**Isocitrate dehydrogenase (IDH1), Sus scrofa [A0A287A8M1]**

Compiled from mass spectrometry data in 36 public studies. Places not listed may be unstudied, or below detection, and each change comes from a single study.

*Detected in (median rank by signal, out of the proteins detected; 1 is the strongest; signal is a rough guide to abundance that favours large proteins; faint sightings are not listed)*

- oocytes; #39 of 1700 (1 study)
- duodenum; #65 of 3500 (1 study)
- stomach pylorus; #71 of 3000 (1 study)
- ileum; #76 of 3300 (1 study)
- jejunum; #78 of 3500 (1 study)
- kidney; #81 of 3300 (1 study)
- liver; #120 of 3700 (2 studies, 100 to 130)
- jejunum; #86 of 1300 (1 study)
- cecum; #160 of 3500 (1 study)
- distal colon; #180 of 3200 (1 study)
- bladder urothelium; #72 of 490 (1 study)
- stomach fundus; #160 of 2400 (1 study)
- endometrium; #340 of 5100 (1 study)
- proximal colon; #290 of 3500 (1 study)
- left ventricle; #350 of 5000 (1 study)
- jejunum (Sus scrofa domesticus with Porcine epidemic diarrhea virus); #180 of 1300 (1 study)
- pancreas; #420 of 6000 (1 study)
- right ventricle; #390 of 5000 (1 study)
- airway leukocytes; #270 of 2400 (1 study)
- breast; #260 of 2200 (1 study)
- granulosa cells; #350 of 3700 (2 studies, 290 to 410)
- cerebral cortex; #410 of 4600 (1 study)
- lung; #430 of 4200 (2 studies, 270 to 600)
- pituitary gland; #540 of 6400 (1 study)
- right atrium; #500 of 5200 (1 study)
- lung lower lobe; #410 of 3200 (1 study)
- lung; #490 of 4600 (1 study)
- left atrium; #530 of 5200 (1 study)
- IPEC-J2 cells; #330 of 2000 (1 study)
- lung upper lobe; #410 of 2900 (1 study)
- fermented sausage (Sus scrofa with Lactococcus lactis); #360 of 1900 (1 study)
- caudate nucleus; #610 of 5100 (1 study)
- sperm; #350 of 1500 (2 studies, 320 to 380)
- anterior pituitary cells; #730 of 6400 (1 study)
- IPEC-J2 cells (Sus scrofa with Salmonella enterica); #420 of 2100 (1 study)
- longissimus dorsi muscle; #710 of 5100 (1 study)
- artery; #470 of 2100 (1 study)
- sperm; #430 of 1700 (1 study)
- skeletal muscle; #700 of 3000 (1 study)
- heart left ventricle; #660 of 2400 (2 studies, 560 to 760)
- peripheral blood mononuclear cells; #780 of 2800 (1 study)
- heart; #900 of 2400 (1 study)

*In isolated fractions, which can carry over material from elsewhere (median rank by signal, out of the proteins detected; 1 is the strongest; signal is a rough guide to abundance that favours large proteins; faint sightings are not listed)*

- kidney, cytosol; #24 of 1600 (1 study)
- liver, cytosol; #56 of 1300 (1 study)
- liver, microsomes; #270 of 1800 (1 study)
- liver, microsomes; #340 of 1600 (1 study)
- seminal plasma, extracellular vesicles; #390 of 1700 (2 studies, 360 to 410)
- artery, decellularized extracellular matrix; #640 of 2400 (1 study)

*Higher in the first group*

- blood plasma of female Yorkshire pigs depleted of abundant proteins, 36 h into the experiment; abdominal sepsis with early APRV vs sham laparotomy: 6.6-fold (n=4)

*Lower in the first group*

- jejunum of 7-day-old piglets; PEDV infection vs uninfected control: 2.1-fold (n=7)